**PC P-18:1_22:6**

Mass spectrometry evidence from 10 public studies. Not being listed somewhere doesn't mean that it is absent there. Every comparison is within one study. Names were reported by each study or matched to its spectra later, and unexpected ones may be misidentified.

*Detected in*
  blood plasma (Mus musculus)	4 studies
  blood plasma (Homo sapiens)	1 study
  HT-1080 cells (Homo sapiens)	1 study
  heart (Mus musculus)	1 study
  heart ventricle (Mus musculus)	1 study

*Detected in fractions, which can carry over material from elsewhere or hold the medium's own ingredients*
  skeletal muscle, mitochondria (Homo sapiens)	1 study
  heart, mitochondria (Mus musculus)	1 study
  kidney cortex, mitochondria (Rattus norvegicus)	1 study

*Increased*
  pansteatitis vs healthy, in males, in adipose tissue of wild-caught male Mozambique tilapia from Loskop Dam: 4.8× (n=9)
  alkylglycerol diet vs standard chow, in dilated cardiomyopathy, in blood plasma of 26-week-old female mice: 3.4× (n=7)
  alkylglycerol diet vs standard chow, in non-transgenic mice, in blood plasma of 26-week-old female mice: 2.9× (n=11)
  alkylglycerol diet vs standard chow, in dilated cardiomyopathy, in blood plasma of 26-week-old male mice: 4.4× (n=8)

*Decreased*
  dnPI3K transgene (homozygous) vs non-transgenic, females, in atria of approximately 20-week-old female FVB/N mice: 1.6× (n=10)
  swim training (4 weeks) vs non-swimming, in hearts (ventricles) of adult male FVB/N mice: 1.7× (n=6)